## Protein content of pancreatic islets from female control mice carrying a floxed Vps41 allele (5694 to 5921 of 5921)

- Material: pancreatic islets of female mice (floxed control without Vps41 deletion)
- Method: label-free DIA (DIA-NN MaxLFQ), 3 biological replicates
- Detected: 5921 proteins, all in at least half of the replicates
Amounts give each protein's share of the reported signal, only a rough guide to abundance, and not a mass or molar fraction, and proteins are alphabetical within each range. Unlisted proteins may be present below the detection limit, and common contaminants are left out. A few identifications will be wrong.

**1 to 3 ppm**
RIKEN cDNA 2310061I04 gene (2310061I04Rik) [B8JJ66]; Phospholipid-transporting ATPase ABCA1 (Abca1) [P41233]; ATP-binding cassette sub-family C member 10 (Abcc10) [Q8R4P9]; 1-aminocyclopropane-1-carboxylate synthase-like protein 1 (Accs) [A2AIG8]; UDP-N-acetylglucosamine transferase subunit ALG14 (Alg14) [Q9D081]; Dol-P-Man:Man(5)GlcNAc(2)-PP-Dol alpha-1,3-mannosyltransferase (Alg3) [Q8K2A8]; Alpha-ketoglutarate-dependent dioxygenase alkB homolog 7, mitochondrial (Alkbh7) [Q9D6Z0]; Ankyrin repeat domain-containing protein 27 (Ankrd27) [Q3UMR0]; AP-4 complex subunit epsilon-1 (Ap4e1) [Q80V94]; Amyloid beta precursor protein binding family B member 2 (Apbb2) [Q9DBR4]; Aprataxin (Aptx) [Q7TQC5]; Rho GTPase-activating protein 18 (Arhgap18) [Q8K0Q5]; LisH domain-containing protein ARMC9 (Armc9) [Q9D2I5]; Beclin 1-associated autophagy-related key regulator (Atg14) [Q8CDJ3]; Autophagy-related protein 2 homolog A (Atg2a) [Q6P4T0]; Autophagy-related protein 9A (Atg9a) [Q68FE2]; 5-azacytidine-induced protein 2 (Azi2) [Q9QYP6]; BBSome complex member BBS5 (Bbs5) [Q9CZQ9]; Bridge-like lipid transfer protein family member 3B (Bltp3b) [A2RSJ4]; BMS1 homolog, ribosome assembly protein (Yeast) (Bms1) [Q6PGF5]; Bromodomain-containing protein 7 (Brd7) [O88665]; CDK2-associated and cullin domain-containing protein 1 (Cacul1) [Q8R0X2].
Coiled-coil domain-containing protein 126 (Ccdc126) [Q8BIS8]; Cadherin-13 (Cdh13) [Q9WTR5]; Centrosomal protein of 68 kDa (Cep68) [Q8C0D9]; Complement factor B (Cfb) [P04186]; Cell growth regulator with RING finger domain protein 1 (Cgrrf1) [Q8BMJ7]; Chromodomain-helicase-DNA-binding protein 1-like (Chd1l) [Q9CXF7]; Chordin (Chrd) [Q9Z0E2]; Carbohydrate sulfotransferase 14 (Chst14) [Q80V53]; Collagen alpha-1(III) chain (Col3a1) [P08121]; Chondroitin sulfate N-acetylgalactosaminyltransferase 2 (Csgalnact2) [Q8C1F4]; Cysteine and glycine-rich protein 2 (Csrp2) [P97314]; CST complex subunit CTC1 (Ctc1) [Q5SUQ9]; CTTNBP2 N-terminal-like protein (Cttnbp2nl) [Q99LJ0]; Cytochrome P450 3A13 (Cyp3a13) [Q64464]; Disabled homolog 2 (Dab2) [P98078]; Diacylglycerol lipase-beta (Daglb) [Q91WC9]; Dopamine beta-hydroxylase (Dbh) [Q64237]; Serine/threonine-protein kinase DCLK2 (Dclk2) [Q6PGN3]; DCN1-like protein 3 (Dcun1d3) [Q8K0V2]; ATP-dependent RNA helicase DDX51 (Ddx51) [Q6P9R1]; Differentially expressed in FDCP 6 (Def6) [Q8C2K1]; Dehydrogenase/reductase SDR family member 13 (Dhrs13) [Q5SS80].
Probable ATP-dependent RNA helicase DHX34 (Dhx34) [Q9DBV3]; Putative ATP-dependent RNA helicase DHX57 (Dhx57) [Q6P5D3]; 5-hydroxymethyl-dUMP N-hydrolase (Dnph1) [Q80VJ3]; Dedicator of cytokinesis protein 10 (Dock10) [Q8BZN6]; Cytoplasmic dynein 2 light intermediate chain 1 (Dync2li1) [Q8K0T2]; Endothelin-converting enzyme 2 (Ece2/Eef1akmt4-Ece2) [B2RQR8]; Endothelin-3 (Edn3) [P48299]; EEF1A lysine methyltransferase 1 (Eef1akmt1) [Q9CY45]; Probable RNA-binding protein EIF1AD (Eif1ad) [Q3THJ3]; Zinc phosphodiesterase ELAC protein 1 (Elac1) [Q8VEB6]; E1A-binding protein p400 (Ep400) [Q8CHI8]; Ena/VASP-like protein (Evl) [P70429]; F-box/LRR-repeat protein 8 (Fbxl8) [Q8CIG9]; F-box only protein 10 (Fbxo10) [Q7TQF2]; FHF complex subunit HOOK-interacting protein 2B (Fhip2b) [Q80YR2]; Four and a half LIM domains protein 2 (Fhl2) [O70433]; FH1/FH2 domain-containing protein 1 (Fhod1) [Q6P9Q4]; Flavin-containing monooxygenase 1 (Fmo1) [P50285]; FERM domain-containing protein 4A (Frmd4a) [Q8BIE6]; FUN14 domain-containing protein 1 (Fundc1) [Q9DB70]; Galactose mutarotase (Galm) [Q8K157]; Polypeptide N-acetylgalactosaminyltransferase 11 (Galnt11) [Q921L8].
Guanylate-binding protein 3 (Gbp3) [Q61107]; GDNF family receptor alpha-3 (Gfra3) [O35118]; GrpE protein homolog 2, mitochondrial (Grpel2) [O88396]; Guanylate cyclase soluble subunit alpha-1 (Gucy1a1) [Q9ERL9]; HEAT repeat-containing protein 6 (Heatr6) [Q6P1G0]; BLOC-2 complex member HPS3 (Hps3) [Q91VB4]; BLOC-2 complex member HPS6 (Hps6) [Q8BLY7]; 11-beta-hydroxysteroid dehydrogenase 1 (Hsd11b1) [P50172]; Inhibitor of Bruton tyrosine kinase (Ibtk) [Q6ZPR6]; Interferon-induced helicase C domain-containing protein 1 (Ifih1) [Q8R5F7]; Intraflagellar transport protein 140 homolog (Ift140) [E9PY46]; Intraflagellar transport protein 46 homolog (Ift46) [Q9DB07]; IQ motif and SEC7 domain-containing protein 1 (Iqsec1) [Q8R0S2]; Junction-mediating and -regulatory protein (Jmy) [Q9QXM1]; Katanin p80 WD40 repeat-containing subunit B1 (Katnb1) [Q8BG40]; Voltage-gated potassium channel subunit beta-2 (Kcnab2) [P62482]; Lysine-specific demethylase 6A (Kdm6a) [O70546]; Kinase D-interacting substrate 220 (Kidins220) [A0A1Y7VME9]; Kelch-like protein 11 (Klhl11) [Q8CE33]; Leucine-rich repeat and calponin homology domain-containing protein 2 (Lrch2) [Q3UMG5]; Leucine-rich repeat-containing protein 58 (Lrrc58) [Q3UGP9]; Volume-regulated anion channel subunit LRRC8C (Lrrc8c) [Q8R502].
Serine/threonine-protein kinase MARK1 (Mark1) [Q8VHJ5]; Multiple ankyrin repeats single KH domain-binding protein 3 (Maskbp3) [F6RUI8]; Microtubule-associated serine/threonine-protein kinase 1 (Mast1) [Q9R1L5]; Methyl-CpG-binding domain protein 1 (Mbd1) [Q9Z2E2]; Membrane-bound transcription factor site-1 protease (Mbtps1) [Q9WTZ2]; Calcium uniporter regulatory subunit MCUb, mitochondrial (Mcub) [Q810S1]; Mediator of RNA polymerase II transcription subunit 12 (Med12) [A2AGH6]; Mediator of RNA polymerase II transcription subunit 24 (Med24) [Q99K74]; Mediator of RNA polymerase II transcription subunit 27 (Med27) [Q9DB40]; Homeobox protein Meis2 (Meis2) [P97367]; 12S rRNA N(4)-cytidine methyltransferase METTL15 (Mettl15) [Q9DCL4]; Melanoregulin (Mreg) [Q6NVG5]; Small ribosomal subunit protein uS11m (Mrps11) [Q9DCA2]; Translation initiation factor IF-3, mitochondrial (Mtif3) [Q9CZD5]; Methionine synthase (Mtr) [A6H5Y3]; Unconventional myosin-X (Myo10) [F8VQB6]; Unconventional myosin-Ie (Myo1e) [E9Q634]; Unconventional myosin-IXb (Myo9b) [Q9QY06]; Beta-soluble NSF attachment protein (Napb) [P28663]; Nucleoporin NDC1 (Ndc1) [Q8VCB1]; Nuclear factor of activated T-cells 5 (Nfat5) [Q9WV30]; Nuclear factor NF-kappa-B p100 subunit (Nfkb2) [Q9WTK5].
Nucleoside diphosphate kinase, mitochondrial (Nme4) [Q9WV84]; Nucleolar protein 4 (Nol4) [P60954]; Oxysterol-binding protein-related protein 6 (Osbpl6) [Q8BXR9]; Prolyl 4-hydroxylase subunit alpha-2 (P4ha2) [Q60716]; Phosphatidylinositol 4,5-bisphosphate 3-kinase catalytic subunit alpha isoform (Pik3ca) [P42337]; Pogo transposable element with ZNF domain (Pogz) [Q8BZH4]; Peptidyl-prolyl cis-trans isomerase C (Ppic) [P30412]; RING-type E3 ubiquitin-protein ligase PPIL2 (Ppil2) [Q9D787]; Protein phosphatase 1 regulatory subunit 12B (Ppp1r12b) [Q8BG95]; PR domain-containing 2, with ZNF domain (Prdm2) [A2A7B5]; cGMP-dependent protein kinase 1 (Prkg1) [P0C605]; Prominin-1 (Prom1) [O54990]; Prostate tumor-overexpressed gene 1 protein homolog (Ptov1) [Q91VU8]; Uncharacterized protein C15orf61 homolog (Q0VG49); Ankycorbin (Rai14) [Q9EP71]; Rap guanine nucleotide exchange factor (GEF) 1 (Rapgef1) [A0A5F8MPI9]; ATP-dependent DNA helicase Q1 (Recql) [Q9Z129]; Rapamycin-insensitive companion of mTOR (Rictor) [Q6QI06]; E3 ubiquitin-protein ligase RNF123 (Rnf123) [Q5XPI3]; Syndecan-4 (Sdc4) [O35988]; Serine protease inhibitor A3K (Serpina3k) [P07759]; Histone-lysine N-methyltransferase SETD2 (Setd2) [E9Q5F9].
SH2 domain-containing protein 5 (Sh2d5) [Q8JZW5]; Peroxisomal membrane protein PMP34 (Slc25a17) [O70579]; Mitochondrial thiamine pyrophosphate carrier (Slc25a19) [Q9DAM5]; Solute carrier family 2, facilitated glucose transporter member 3 (Slc2a3) [P32037]; Anion exchange protein 2 (Slc4a2) [P13808]; Mothers against decapentaplegic homolog 1 (Smad1) [P70340]; Sorting nexin-14 (Snx14) [Q8BHY8]; Spatacsin (Spg11) [Q3UHA3]; Protein spinster homolog 1 (Spns1) [Q8R0G7]; Inactive C-alpha-formylglycine-generating enzyme 2 (Sumf2) [Q8BPG6]; TGF-beta-activated kinase 1 and MAP3K7-binding protein 2 (Tab2) [Q99K90]; Transcription initiation factor TFIID subunit 6 (Taf6) [Q62311]; TAF6-like RNA polymerase II p300/CBP-associated factor-associated factor 65 kDa subunit 6L (Taf6l) [Q8R2K4]; Tectonic-3 (Tctn3) [Q8R2Q6]; Dual specificity testis-specific protein kinase 1 (Tesk1) [O70146]; Serine/threonine-protein kinase tousled-like 2 (Tlk2/Tlk1) [O55047]; Transmembrane protein 192 (Tmem192) [Q9CXT7]; Tubulin polyglutamylase complex subunit 1 (Tpgs1) [Q99MS8]; Tetratricopeptide repeat protein 17 (Ttc17) [E9PVB5]; E3 ubiquitin-protein ligase TTC3 (Ttc3) [O88196]; Gamma-tubulin complex component 6 (Tubgcp6) [G5E8P0]; Gamma-taxilin (Txlng) [Q8BHN1].
E3 ubiquitin-protein ligase UHRF2 (Uhrf2) [Q7TMI3]; Unconventional prefoldin RPB5 interactor (Uri1) [Q3TLD5]; Ubiquitin carboxyl-terminal hydrolase 34 (Usp34) [Q6ZQ93]; Ubiquitin carboxyl-terminal hydrolase 48 (Usp48) [Q3V0C5]; WD repeat and FYVE domain-containing protein 3 (Wdfy3) [Q6VNB8]; WD repeat-containing protein 55 (Wdr55) [Q9CX97]; WD and tetratricopeptide repeats protein 1 (Wdtc1) [Q80ZK9]; Serine/threonine-protein kinase WNK2 (Wnk2) [Q3UH66]; DNA repair protein complementing XP-C cells homolog (Xpc) [P51612]; Exportin-6 (Xpo6) [Q924Z6]; Splicing factor YJU2 (Yju2) [Q9D6J3]; Zinc finger MYND domain-containing protein 11 (Zmynd11) [Q8R5C8]; Zinc finger protein 280C (Znf280c) [Q6P3Y5]; Zinc finger protein 346 (Znf346) [Q9R0B7]; Outer kinetochore KNL1 complex subunit ZWINT (Zwint) [Q9CQU5].

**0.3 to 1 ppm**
Adhesion G protein-coupled receptor E5 (Adgre5) [Q9Z0M6]; Cytosolic carboxypeptidase 1 (Agtpbp1) [Q641K1]; A-kinase anchor protein 1, mitochondrial (Akap1) [O08715]; Ankyrin repeat domain-containing protein 49 (Ankrd49) [Q8VE42]; Serine/threonine-protein phosphatase 6 regulatory ankyrin repeat subunit C (Ankrd52) [Q8BTI7]; Rho guanine nucleotide exchange factor 28 (Arhgef28) [P97433]; Ataxin-3 (Atxn3) [Q9CVD2]; BTB/POZ domain-containing protein 9 (Btbd9) [Q8C726]; Centrosomal protein of 120 kDa (Cep120) [Q7TSG1]; Beta/gamma crystallin domain-containing protein 3 (Crybg3) [A0A338P6N4]; Cytochrome P450 CYP4F16 (Cyp4f16) [Q99N17]; Divergent protein kinase domain 1B (Dipk1b) [Q99ML4]; Dedicator of cytokinesis protein 1 (Dock1) [Q8BUR4]; Ectonucleotide pyrophosphatase/phosphodiesterase family member 1 (Enpp1) [P06802].
Ectonucleoside triphosphate diphosphohydrolase 5 (Entpd5) [Q9WUZ9]; Histone-lysine N-methyltransferase EZH1 (Ezh1) [P70351]; Protein FAM135B (Fam135b) [Q9DAI6]; FAST kinase domain-containing protein 2, mitochondrial (Fastkd2) [Q922E6]; F-box/SPRY domain-containing protein 1 (Fbxo45) [Q8K3B1]; F-BAR and double SH3 domains protein 1 (Fchsd1) [Q6PFY1]; FERRY endosomal RAB5 effector complex subunit 3 (Ferry3) [Q91YN0]; Formin-binding protein 1-like (Fnbp1l) [Q8K012]; Gem (Nuclear organelle) associated protein 4 (Gemin4) [Q6P6L6]; GTPase IMAP family member 8 (Gimap8) [Q75N62]; HEAT repeat-containing protein 5A (Heatr5a) [Q5PRF0]; Hdc homolog, cell cycle regulator (Heca) [Q3V1N5]; Homer protein homolog 1 (Homer1) [Q9Z2Y3]; Insulin receptor substrate 2 (Irs2) [P81122].
Katanin p60 ATPase-containing subunit A1 (Katna1) [Q9WV86]; Lysophospholipid acyltransferase LPCAT4 (Lpcat4) [Q6NVG1]; Phosphatidate phosphatase LPIN3 (Lpin3) [Q99PI4]; Microtubule-associated protein 1A (Map1a) [Q9QYR6]; Mediator of RNA polymerase II transcription subunit 14 (Med14) [A2ABV5]; Mediator of RNA polymerase II transcription subunit 21 (Med21) [Q9CQ39]; Mitoguardin 1 (Miga1) [Q4QQM5]; Myeloid cell nuclear differentiation antigen-like protein (Mndal) [D0QMC3]; Phosphatidylinositol-3-phosphate phosphatase MTMR1 (Mtmr1) [Q9Z2C4]; Protein NEDD1 (Nedd1) [P33215]; Prolyl 3-hydroxylase OGFOD1 (Ogfod1) [Q3U0K8]; Paladin (Pald1) [P70261]; PHD finger protein 10 (Phf10) [Q9D8M7]; Phosphatidylinositol 4,5-bisphosphate 3-kinase catalytic subunit beta isoform (Pik3cb) [Q8BTI9].
Pleckstrin homology domain-containing family A member 7 (Plekha7) [Q3UIL6]; Ribonuclease P protein subunit p29 (Pop4) [Q9CR08]; RAS protein activator-like 2 (Rasal2) [D3YUS5]; RB1-inducible coiled-coil protein 1 (Rb1cc1) [Q9ESK9]; Aminopeptidase RNPEPL1 (Rnpepl1) [G5E872]; Serine hydrolase-like protein (Serhl) [Q9EPB5]; Sodium-coupled neutral amino acid transporter 7 (Slc38a7) [Q8BWH0]; Transmembrane protein 135 (Tmem135) [Q9CYV5]; Speckle targeted PIP5K1A-regulated poly(A) polymerase (Tut1) [Q8R3F9]; Terminal uridylyltransferase 4 (Tut4) [B2RX14]; Serine/threonine-protein kinase ULK1 (Ulk1) [O70405]; von Willebrand factor D and EGF domain-containing protein (Vwde) [A0A0N4SVZ4]; Integrator complex assembly factor WDR73 (Wdr73) [Q9CWR1]; WD repeat-containing protein 75 (Wdr75) [Q3U821].
Zinc finger matrin-type protein 3 (Zmat3) [O54836]; Protein zyg-11 homolog B (Zyg11b) [Q3UFS0].

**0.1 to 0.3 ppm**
Protein phosphatase 1 regulatory subunit 17 (Ppp1r17) [Q9Z2E4].